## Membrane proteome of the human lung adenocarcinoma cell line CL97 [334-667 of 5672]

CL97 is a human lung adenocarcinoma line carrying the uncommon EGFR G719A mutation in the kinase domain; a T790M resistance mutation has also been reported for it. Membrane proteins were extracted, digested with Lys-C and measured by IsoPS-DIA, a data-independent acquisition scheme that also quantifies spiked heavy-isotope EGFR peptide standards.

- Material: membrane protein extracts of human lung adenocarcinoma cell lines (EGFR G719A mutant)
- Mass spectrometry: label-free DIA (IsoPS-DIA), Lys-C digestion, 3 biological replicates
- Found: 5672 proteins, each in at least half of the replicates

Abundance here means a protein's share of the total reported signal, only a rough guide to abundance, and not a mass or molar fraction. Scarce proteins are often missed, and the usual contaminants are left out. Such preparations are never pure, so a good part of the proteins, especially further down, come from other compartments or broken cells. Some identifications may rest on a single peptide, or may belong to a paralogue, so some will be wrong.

Rank	Symbol	Name	Share (%)
334	PRDX1	Peroxiredoxin-1	0.056
335	GPX8	Probable glutathione peroxidase 8	0.056
336	TM9SF4	Transmembrane 9 superfamily member 4	0.056
337	RAB9A	Ras-related protein Rab-9A	0.056
338	RAB8A	Ras-related protein Rab-8A	0.055
339	NCLN	BOS complex subunit NCLN	0.055
340	TMCO1	Calcium load-activated calcium channel	0.055
341	NDUFA4	Cytochrome c oxidase subunit NDUFA4	0.054
342	SLC1A5	Neutral amino acid transporter B(0)	0.054
343	HTATIP2	Protein HTATIP2	0.054
344	ATP5F1C	ATP synthase F(1) complex subunit gamma, mitochondrial	0.054
345	SPPL2A	Signal peptide peptidase-like 2A	0.054
346	TUFM	Elongation factor Tu, mitochondrial	0.054
347	HADHA	Trifunctional enzyme subunit alpha, mitochondrial	0.053
348	SNRPD3	Small nuclear ribonucleoprotein Sm D3	0.053
349	DPY19L1	Protein C-mannosyl-transferase DPY19L1	0.053
350	PIGK	GPI-anchor transamidase	0.053
351	RAB32	Ras-related protein Rab-32	0.053
352	YIPF4	Protein YIPF4	0.052
353	SEC61G	Protein transport protein Sec61 subunit gamma	0.052
354	PDIA4	Protein disulfide-isomerase A4	0.052
355	STIM1	Stromal interaction molecule 1	0.052
356	EIF4A1	Eukaryotic initiation factor 4A-I	0.052
357	PYGB	Glycogen phosphorylase, brain form	0.051
358	TMED2	Transmembrane emp24 domain-containing protein 2	0.051
359	GLG1	Golgi apparatus protein 1	0.051
360	ATP6AP2	Renin receptor	0.051
361	LPCAT1	Lysophosphatidylcholine acyltransferase 1	0.051
362	LRPPRC	Leucine-rich PPR motif-containing protein, mitochondrial	0.051
363	CERS2	Ceramide synthase 2	0.051
364	CYP20A1	Cytochrome P450 20A1	0.051
365	ANXA1	Annexin A1	0.05
366	VCP	Transitional endoplasmic reticulum ATPase	0.05
367	HSPA1A/HSPA1B	Heat shock 70 kDa protein 1A	0.05
368	UBTD1	Ubiquitin domain-containing protein 1	0.05
369	MPDU1	Mannose-P-dolichol utilization defect 1 protein	0.05
370	EPHA2	Ephrin type-A receptor 2	0.05
371	CYB5R1	NADH-cytochrome b5 reductase 1	0.05
372	CYB5B	Cytochrome b5 type B	0.05
373	HSPE1	10 kDa heat shock protein, mitochondrial	0.049
374	FAM3C	Protein FAM3C	0.049
375	RPL22	Large ribosomal subunit protein eL22	0.049
376	RETSAT	All-trans-retinol 13,14-reductase	0.049
377	RSL1D1	Ribosomal L1 domain-containing protein 1	0.049
378	SSR3	Translocon-associated protein subunit gamma	0.049
379	B2M	Beta-2-microglobulin	0.049
380	TBL2	Transducin beta-like protein 2	0.049
381	SPCS1	Signal peptidase complex subunit 1	0.049
382	RAB31	Ras-related protein Rab-31	0.048
383	YWHAZ	14-3-3 protein zeta/delta	0.048
384	HSD17B11	Estradiol 17-beta-dehydrogenase 11	0.048
385	NEFL	Neurofilament light polypeptide	0.048
386	TMEM167B	Protein kish-B	0.048
387	CD55	Complement decay-accelerating factor	0.048
388	TKT	Transketolase	0.048
389	ABHD12	Lysophosphatidylserine lipase ABHD12	0.048
390	CCT6A	T-complex protein 1 subunit zeta	0.048
391	MCAM	Cell surface glycoprotein MUC18	0.047
392	SPCS3	Signal peptidase complex subunit 3	0.047
393	PRXL2A	Peroxiredoxin-like 2A	0.047
394	RPS20	Small ribosomal subunit protein uS10	0.047
395	ATP5PD	ATP synthase peripheral stalk subunit d, mitochondrial	0.046
396	CCT5	T-complex protein 1 subunit epsilon	0.046
397	ABCC3	ATP-binding cassette sub-family C member 3	0.046
398	GHITM	Growth hormone-inducible transmembrane protein	0.046
399	UQCRC1	Cytochrome b-c1 complex subunit 1, mitochondrial	0.046
400	QSOX2	Sulfhydryl oxidase 2	0.046
401	TMED4	Transmembrane emp24 domain-containing protein 4	0.045
402	GOSR2	Golgi SNAP receptor complex member 2	0.045
403	ERAP1	Endoplasmic reticulum aminopeptidase 1	0.044
404	ATP5F1A	ATP synthase F(1) complex subunit alpha, mitochondrial	0.044
405	NDUFB6	NADH dehydrogenase [ubiquinone] 1 beta subcomplex subunit 6	0.044
406	HMOX2	Heme oxygenase 2	0.044
407	PANX1	Pannexin-1	0.044
408	SAMM50	Sorting and assembly machinery component 50 homolog	0.044
409	STX3	Syntaxin-3	0.043
410	GPNMB	Transmembrane glycoprotein NMB	0.043
411	SDC1	Syndecan-1	0.043
412	HSD17B10	3-hydroxyacyl-CoA dehydrogenase type-2	0.043
413	ACSL3	Fatty acid CoA ligase Acsl3	0.043
414	RAP1A	Ras-related protein Rap-1A	0.042
415	STX4	Syntaxin-4	0.042
416	MPC2	Mitochondrial pyruvate carrier 2	0.042
417	ACTN4	Alpha-actinin-4	0.042
418	RAB11B	Ras-related protein Rab-11B	0.042
419	RRAS2	Ras-related protein R-Ras2	0.042
420	ATP6V0A1	V-type proton ATPase 116 kDa subunit a 1	0.042
421	UBE2I	SUMO-conjugating enzyme UBC9	0.042
422	ITPR3	Inositol 1,4,5-trisphosphate-gated calcium channel ITPR3	0.042
423	L1CAM	Neural cell adhesion molecule L1	0.042
424	TSPO	Translocator protein	0.041
425	RPS11	Small ribosomal subunit protein uS17	0.041
426	RPL28	Large ribosomal subunit protein eL28	0.041
427	NCL	Nucleolin	0.041
428	RHOG	Rho-related GTP-binding protein RhoG	0.041
429	SCARB2	Lysosome membrane protein 2	0.041
430	MTDH	Protein LYRIC	0.041
431	ESYT2	Extended synaptotagmin-2	0.041
432	ERMP1	Endoplasmic reticulum metallopeptidase 1	0.041
433	COX6C	Cytochrome c oxidase subunit 6C	0.041
434	SLC25A1	Tricarboxylate transport protein, mitochondrial	0.041
435	CCT4	T-complex protein 1 subunit delta	0.041
436	ATL3	Atlastin-3	0.041
437	H2AX	Histone H2AX	0.041
438	EEF1D	Elongation factor 1-delta	0.041
439	SEC62	Translocation protein SEC62	0.041
440	RPL10A	Large ribosomal subunit protein uL1	0.04
441	RPS3A	Small ribosomal subunit protein eS1	0.04
442	RPL15	Large ribosomal subunit protein eL15	0.04
443	XRCC5	X-ray repair cross-complementing protein 5	0.04
444	MYO1C	Unconventional myosin-Ic	0.04
445	AFG3L2	Mitochondrial inner membrane m-AAA protease component AFG3L2	0.04
446	NSDHL	Sterol-4-alpha-carboxylate 3-dehydrogenase, decarboxylating	0.04
447	YIPF5	Protein YIPF5	0.04
448	LYN	Tyrosine-protein kinase Lyn	0.04
449	RPLP0	Large ribosomal subunit protein uL10	0.04
450	SPTAN1	Spectrin alpha chain, non-erythrocytic 1	0.04
451	PFKP	ATP-dependent 6-phosphofructokinase, platelet type	0.04
452	STX12	Syntaxin-12	0.04
453	STT3A	Dolichyl-diphosphooligosaccharide--protein glycosyltransferase subunit STT3A	0.039
454	EPCAM	Epithelial cell adhesion molecule	0.039
455	ACO2	Aconitate hydratase, mitochondrial	0.039
456	SEPTIN2	Septin-2	0.039
457	TOMM5	Mitochondrial import receptor subunit TOM5 homolog	0.039
458	GOLIM4	Golgi integral membrane protein 4	0.039
459	EBP	3-beta-hydroxysteroid-Delta(8),Delta(7)-isomerase	0.039
460	CISD1	CDGSH iron-sulfur domain-containing protein 1	0.038
461	DYNC1H1	Cytoplasmic dynein 1 heavy chain 1	0.038
462	MAN1A1	Mannosyl-oligosaccharide 1,2-alpha-mannosidase IA	0.038
463	HEXB	Beta-hexosaminidase subunit beta	0.038
464	ADGRF5	Adhesion G protein-coupled receptor F5	0.038
465	SLC39A10	Zinc transporter ZIP10	0.038
466	SEC63	Translocation protein SEC63 homolog	0.038
467	SCAMP1	Secretory carrier-associated membrane protein 1	0.037
468	IQGAP3	Ras GTPase-activating-like protein IQGAP3	0.037
469	HNRNPC	Heterogeneous nuclear ribonucleoproteins C1/C2	0.037
470	RPS2	Small ribosomal subunit protein uS5	0.037
471	SMPDL3B	Acid sphingomyelinase-like phosphodiesterase 3b	0.037
472	NOMO1	BOS complex subunit NOMO1	0.037
473	ENPP1	Ectonucleotide pyrophosphatase/phosphodiesterase family member 1	0.037
474	CLPTM1	Putative lipid scramblase CLPTM1	0.037
475	TMEM230	Transmembrane protein 230	0.037
476	RPL14	Large ribosomal subunit protein eL14	0.037
477	HSPA6	Heat shock 70 kDa protein 6	0.037
478	ENO1	Alpha-enolase	0.037
479	CNP	2',3'-cyclic-nucleotide 3'-phosphodiesterase	0.037
480	RAB35	Ras-related protein Rab-35	0.036
481	RAB21	Ras-related protein Rab-21	0.036
482	CANT1	Soluble calcium-activated nucleotidase 1	0.036
483	MACROH2A1	Core histone macro-H2A.1	0.036
484	COPA	Coatomer subunit alpha	0.036
485	PRKDC	DNA-dependent protein kinase catalytic subunit	0.036
486	TXNDC5	Thioredoxin domain-containing protein 5	0.036
487	EEF1B2	Elongation factor 1-beta	0.036
488	LDHB	L-lactate dehydrogenase B chain	0.036
489	SEC22B	Vesicle-trafficking protein SEC22b	0.036
490	ACTN1	Alpha-actinin-1	0.036
491	EHD1	EH domain-containing protein 1	0.036
492	PPP2R5D	Serine/threonine-protein phosphatase 2A 56 kDa regulatory subunit delta isoform	0.035
493	GOSR1	Golgi SNAP receptor complex member 1	0.035
494	STS	Steryl-sulfatase	0.035
495	ATP5ME	ATP synthase F(0) complex subunit e, mitochondrial	0.035
496	DHX9	ATP-dependent RNA helicase A	0.035
497	KRAS	GTPase KRas	0.035
498	RAB13	Ras-related protein Rab-13	0.035
499	TOR1AIP2	Torsin-1A-interacting protein 2	0.035
500	GALNT4	Polypeptide N-acetylgalactosaminyltransferase 4	0.035
501	DHRS7B	Dehydrogenase/reductase SDR family member 7B	0.035
502	MPZL1	Myelin protein zero-like protein 1	0.035
503	PDIA6	Protein disulfide-isomerase A6	0.035
504	PREB	Guanine nucleotide-exchange factor SEC12	0.035
505	RABAC1	Prenylated Rab acceptor protein 1	0.034
506	LPCAT3	Lysophospholipid acyltransferase 5	0.034
507	TGOLN2	Trans-Golgi network integral membrane protein 2	0.034
508	TMTC3	Protein O-mannosyl-transferase TMTC3	0.034
509	ANO10	Anoctamin-10	0.034
510	CAPNS1	Calpain small subunit 1	0.034
511	RPS27	Small ribosomal subunit protein eS27	0.034
512	MAP1B	Microtubule-associated protein 1B	0.034
513	EHD4	EH domain-containing protein 4	0.033
514	EMC7	Endoplasmic reticulum membrane protein complex subunit 7	0.033
515	CCT7	T-complex protein 1 subunit eta	0.033
516	FUNDC2	FUN14 domain-containing protein 2	0.033
517	MYO1G	Unconventional myosin-Ig	0.033
518	SYNGR2	Synaptogyrin-2	0.033
519	AGPAT3	1-acyl-sn-glycerol-3-phosphate acyltransferase gamma	0.033
520	NAMPT	Nicotinamide phosphoribosyltransferase	0.033
521	PI4K2A	Phosphatidylinositol 4-kinase type 2-alpha	0.033
522	AP2B1	AP-2 complex subunit beta	0.033
523	MAGT1	Dolichyl-diphosphooligosaccharide--protein glycosyltransferase subunit MAGT1	0.033
524	PCBP2	Poly(rC)-binding protein 2	0.032
525	CORO1C	Coronin-1C	0.032
526	ACSL1	Long-chain-fatty-acid--CoA ligase 1	0.032
527	MTR	Methionine synthase	0.032
528	CCT2	T-complex protein 1 subunit beta	0.032
529	RPS24	Small ribosomal subunit protein eS24	0.032
530	LRRC57	Leucine-rich repeat-containing protein 57	0.031
531	ANK2	Ankyrin-2	0.031
532	ATP13A1	Endoplasmic reticulum transmembrane helix translocase	0.031
533	SLC17A5	Sialin	0.031
534	TM9SF2	Transmembrane 9 superfamily member 2	0.031
535	TMEM14C	Transmembrane protein 14C	0.031
536	GPRC5C	G-protein coupled receptor family C group 5 member C	0.031
537	GOLGB1	Golgin subfamily B member 1	0.031
538	TXN	Thioredoxin	0.031
539	SLC9A7	Sodium/hydrogen exchanger 7	0.031
540	KDELR3	ER lumen protein-retaining receptor 3	0.031
541	C1QBP	Complement component 1 Q subcomponent-binding protein, mitochondrial	0.031
542	ULBP3	UL16-binding protein 3	0.031
543	ACTR2	Actin-related protein 2	0.031
544	MCU	Calcium uniporter protein, mitochondrial	0.031
545	LPGAT1	Acyl-CoA:lysophosphatidylglycerol acyltransferase 1	0.031
546	PLXND1	Plexin-D1	0.031
547	AGK	Acylglycerol kinase, mitochondrial	0.031
548	ARF4	ADP-ribosylation factor 4	0.031
549	MDH2	Malate dehydrogenase, mitochondrial	0.031
550	UPP1	Uridine phosphorylase 1	0.03
551	NECTIN2	Nectin-2	0.03
552	DARS2	Aspartate--tRNA ligase, mitochondrial	0.03
553	MTCH1	Mitochondrial carrier homolog 1	0.03
554	ALG5	Dolichyl-phosphate beta-glucosyltransferase	0.03
555	CHMP6	Charged multivesicular body protein 6	0.03
556	KPNB1	Importin subunit beta-1	0.03
557	SQOR	Sulfide:quinone oxidoreductase, mitochondrial	0.03
558	RAB1A	Ras-related protein Rab-1A	0.029
559	SLC35A4	SLC35A4 upstream open reading frame protein	0.029
560	CEACAM1	Cell adhesion molecule CEACAM1	0.029
561	ADA	Adenosine deaminase	0.029
562	TMEM50A	Transmembrane protein 50A	0.029
563	RPS13	Small ribosomal subunit protein uS15	0.029
564	ALG1	Chitobiosyldiphosphodolichol beta-mannosyltransferase	0.029
565	COX7C	Cytochrome c oxidase subunit 7C, mitochondrial	0.029
566	CCPG1	Cell cycle progression protein 1	0.029
567	HS2ST1	Heparan sulfate 2-O-sulfotransferase 1	0.029
568	CNNM4	Metal transporter CNNM4	0.029
569	DDX46	Probable ATP-dependent RNA helicase DDX46	0.029
570	ILVBL	2-hydroxyacyl-CoA lyase 2	0.029
571	ADCY7	Adenylate cyclase type 7	0.029
572	RAB23	Ras-related protein Rab-23	0.029
573	OSBPL8	Oxysterol-binding protein-related protein 8	0.029
574	MIA3	Transport and Golgi organization protein 1 homolog	0.028
575	ITGA5	Integrin alpha-5	0.028
576	TMEM41B	Transmembrane protein 41B	0.028
577	MYO6	Unconventional myosin-VI	0.028
578	CNNM3	Metal transporter CNNM3	0.028
579	RPS26	Small ribosomal subunit protein eS26	0.028
580	ABCC4	ATP-binding cassette sub-family C member 4	0.028
581	VAMP8	Vesicle-associated membrane protein 8	0.028
582	FAF2	FAS-associated factor 2	0.028
583	GLUD1	Glutamate dehydrogenase 1, mitochondrial	0.028
584	DAG1	Dystroglycan 1	0.028
585	DHRS7	Dehydrogenase/reductase SDR family member 7	0.028
586	YME1L1	ATP-dependent zinc metalloprotease YME1L1	0.028
587	B4GALT7	Beta-1,4-galactosyltransferase 7	0.028
588	PRDX5	Peroxiredoxin-5, mitochondrial	0.028
589	HKDC1	Hexokinase HKDC1	0.028
590	MAGED2	Melanoma-associated antigen D2	0.028
591	UQCRC2	Cytochrome b-c1 complex subunit 2, mitochondrial	0.028
592	TMEM259	Membralin	0.028
593	CYRIB	CYFIP-related Rac1 interactor B	0.028
594	RPL34	Large ribosomal subunit protein eL34	0.028
595	PCDHB12	Protocadherin beta-12	0.027
596	ARF6	ADP-ribosylation factor 6	0.027
597	KRT19	Keratin, type I cytoskeletal 19	0.027
598	HSP90AA1	Heat shock protein HSP 90-alpha	0.027
599	ENDOD1	Endonuclease domain-containing 1 protein	0.027
600	SF3B1	Splicing factor 3B subunit 1	0.027
601	LNPK	Endoplasmic reticulum junction formation protein lunapark	0.027
602	SPCS2	Signal peptidase complex subunit 2	0.027
603	CCDC175	Coiled-coil domain-containing protein 175	0.027
604	MYO1D	Unconventional myosin-Id	0.027
605	OSTC	Oligosaccharyltransferase complex subunit OSTC	0.027
606	TMT1A	Thiol S-methyltransferase TMT1A	0.027
607	RAET1L/ULBP2	UL16-binding protein 6	0.027
608	RPL29	Large ribosomal subunit protein eL29	0.027
609	RRAD	GTP-binding protein RAD	0.027
610	IARS1	Isoleucine--tRNA ligase, cytoplasmic	0.027
611	NUCB1	Nucleobindin-1	0.027
612	DDX39A	ATP-dependent RNA helicase DDX39A	0.027
613	NPM1	Nucleophosmin	0.027
614	FAM241A	Uncharacterized protein FAM241A	0.027
615	PARP1	Poly [ADP-ribose] polymerase 1	0.027
616	NDUFAF2	NADH dehydrogenase [ubiquinone] 1 alpha subcomplex assembly factor 2	0.027
617	UQCRB	Cytochrome b-c1 complex subunit 7	0.026
618	SEC11A	Signal peptidase complex catalytic subunit SEC11A	0.026
619	SLC22A3	Solute carrier family 22 member 3	0.026
620	AIFM1	Apoptosis-inducing factor 1, mitochondrial	0.026
621	UQCRFS1	Cytochrome b-c1 complex subunit Rieske, mitochondrial	0.026
622	CKLF	Chemokine-like factor	0.026
623	TMEM97	Sigma intracellular receptor 2	0.026
624	CCT8	T-complex protein 1 subunit theta	0.026
625	HACD2	Very-long-chain (3R)-3-hydroxyacyl-CoA dehydratase 2	0.026
626	ORMDL1	ORM1-like protein 1	0.026
627	RHOBTB3	Rho-related BTB domain-containing protein 3	0.026
628	SLC25A22	Mitochondrial glutamate carrier 1	0.026
629	SPTBN1	Spectrin beta chain, non-erythrocytic 1	0.026
630	CYB5A	Cytochrome b5	0.026
631	WLS	Protein wntless homolog	0.026
632	MERTK	Tyrosine-protein kinase Mer	0.026
633	FAM20B	Glycosaminoglycan xylosylkinase	0.026
634	SNRPA1	U2 small nuclear ribonucleoprotein A'	0.026
635	BZW2	eIF5-mimic protein 1	0.026
636	LRRC8A	Volume-regulated anion channel subunit LRRC8A	0.025
637	MGAT4B	Alpha-1,3-mannosyl-glycoprotein 4-beta-N-acetylglucosaminyltransferase B	0.025
638	TEX264	Testis-expressed protein 264	0.025
639	CASK	Peripheral plasma membrane protein CASK	0.025
640	PIGS	GPI-anchor transamidase component PIGS	0.025
641	BAG2	BAG family molecular chaperone regulator 2	0.025
642	HADHB	Trifunctional enzyme subunit beta, mitochondrial	0.025
643	GPI	Glucose-6-phosphate isomerase	0.025
644	PDCD6IP	Programmed cell death 6-interacting protein	0.025
645	RBMX	RNA-binding motif protein, X chromosome	0.025
646	EMB	Embigin	0.025
647	DHCR24	Delta(24)-sterol reductase	0.025
648	HNRNPA1	Heterogeneous nuclear ribonucleoprotein A1	0.025
649	PA2G4	Proliferation-associated protein 2G4	0.025
650	NDUFB9	NADH dehydrogenase [ubiquinone] 1 beta subcomplex subunit 9	0.025
651	NDUFB3	NADH dehydrogenase [ubiquinone] 1 beta subcomplex subunit 3	0.025
652	APP	Amyloid-beta precursor protein	0.025
653	NDUFAF4	NADH dehydrogenase [ubiquinone] 1 alpha subcomplex assembly factor 4	0.025
654	NDUFA9	NADH dehydrogenase [ubiquinone] 1 alpha subcomplex subunit 9, mitochondrial	0.025
655	NOL9	Polynucleotide 5'-hydroxyl-kinase NOL9	0.024
656	ALG8	Dolichyl pyrophosphate Glc1Man9GlcNAc2 alpha-1,3-glucosyltransferase	0.024
657	PSMA7	Proteasome subunit alpha type-7	0.024
658	CAND1	Cullin-associated NEDD8-dissociated protein 1	0.024
659	FAM177A1	Protein FAM177A1	0.024
660	LBR	Delta(14)-sterol reductase LBR	0.024
661	ATAD3A	ATPase family AAA domain-containing protein 3A	0.024
662	CTNND1	Catenin delta-1	0.024
663	ACLY	ATP-citrate synthase	0.024
664	RAB38	Ras-related protein Rab-38	0.024
665	TALDO1	Transaldolase	0.024
666	LDAF1	Lipid droplet assembly factor 1	0.024
667	ROR1	Inactive tyrosine-protein kinase transmembrane receptor ROR1	0.024